# Pseudomonas aeruginosa gatA Glutamyl-tRNA(Gln) amidotransferase subunit A

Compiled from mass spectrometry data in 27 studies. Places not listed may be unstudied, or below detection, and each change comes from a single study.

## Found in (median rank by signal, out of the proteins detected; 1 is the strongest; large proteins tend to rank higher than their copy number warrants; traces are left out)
- pellicle biofilm — no. 180 of 1800 (1 study)
- cultured cells (Pseudomonas aeruginosa with Pseudomonas phage WCHPA-P1) — no. 270 of 3400 (1 study)
- cultured cells (Pseudomonas aeruginosa with Pseudomonas phage phiKZ) — no. 290 of 3000 (2 studies)
- intracellular in epithelial cells (Pseudomonas aeruginosa with Homo sapiens) — no. 360 of 4200 (1 study)
- cultured cells — no. 290 of 2600 (21 studies, middle half 230 to 380)
- cultured cells (Pseudomonas aeruginosa with Achromobacter xylosoxidans) — no. 280 of 840 (1 study)

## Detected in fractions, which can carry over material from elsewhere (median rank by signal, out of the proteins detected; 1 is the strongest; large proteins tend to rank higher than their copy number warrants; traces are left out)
- cultured cells, cell surface — no. 110 of 930 (1 study)
- cultured cells, culture medium — no. 110 of 470 (2 studies, 47 to 170)
- cultured cells, soluble fraction — no. 240 of 2200 (1 study)
- cultured cells, membranes — no. 520 of 3600 (1 study)

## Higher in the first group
- nutrient-replete growth vs 48 h nitrogen starvation — Pseudomonas aeruginosa UCBPP-PA14 cells in MOPS minimal medium — 1.6x (n=4)

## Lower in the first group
- carbenicillin (4 h) vs untreated 4 h control — Pseudomonas aeruginosa clinical isolate LESB58 grown in cation-adjusted Mueller-Hinton broth — 1.9x (n=4)